# GTPase Der (der), Pseudomonas aeruginosa

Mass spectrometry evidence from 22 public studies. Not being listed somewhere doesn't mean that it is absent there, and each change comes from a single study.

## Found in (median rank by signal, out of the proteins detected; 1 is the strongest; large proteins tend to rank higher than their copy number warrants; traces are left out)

• cultured cells (Pseudomonas aeruginosa with Pseudomonas phage phiKZ) | no. 470 of 3000 (2 studies, 410 to 520)
• cultured cells | no. 460 of 2700 (19 studies, middle half 400 to 770)
• intracellular in epithelial cells (Pseudomonas aeruginosa with Homo sapiens) | no. 890 of 4200 (1 study)
• pellicle biofilm | no. 1100 of 1800 (1 study)
• cultured cells (Pseudomonas aeruginosa with Pseudomonas phage WCHPA-P1) | no. 1600 of 3400 (1 study)

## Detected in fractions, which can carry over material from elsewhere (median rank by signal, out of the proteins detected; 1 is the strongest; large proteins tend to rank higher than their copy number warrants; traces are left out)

• cultured cells, polyphosphate granule-enriched pellet | no. 67 of 720 (1 study)
• cultured cells, extracellular vesicles | no. 160 of 1800 (1 study)